Homo sapiens CMRF35-like molecule 9 (CD300LG)

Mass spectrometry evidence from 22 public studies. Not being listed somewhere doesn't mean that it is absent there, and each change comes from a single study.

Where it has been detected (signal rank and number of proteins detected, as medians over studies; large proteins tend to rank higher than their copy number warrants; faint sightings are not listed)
* urine; #120 of 810 (14 studies, middle half 76 to 150)
* visceral adipose tissue; #1600 of 2500 (1 study)
* left ventricle; #2500 of 5300 (2 studies, 1600 to 3500)
* heart; #2600 of 4400 (1 study)
* subcutaneous adipose tissue; #2900 of 4800 (2 studies, 2100 to 3700)

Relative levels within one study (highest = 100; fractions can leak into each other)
* white adipose tissue 100, stromal vascular fraction 69, adipocytes 17

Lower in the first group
* CKD stage 5 vs healthy controls — urine of adult people — 4.5-fold (n=6)
* CKD stage 5 vs CKD stage 1 — urine of adult people — 5.2-fold (n=9)
* Crohn's disease vs healthy controls — urine of human adults — 3.2-fold (n=50)

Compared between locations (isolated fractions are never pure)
* primary adipocytes vs stromal vascular fraction — Homo sapiens — 4.1-fold lower (n=7)

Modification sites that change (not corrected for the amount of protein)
* K289 ubiquitylation (GlyGly on lysine) (Q6UXG3): atrial fibrillation vs sinus rhythm — left atrial appendage tissue of patients undergoing cardiac valve surgery — 2.2-fold higher (n=3)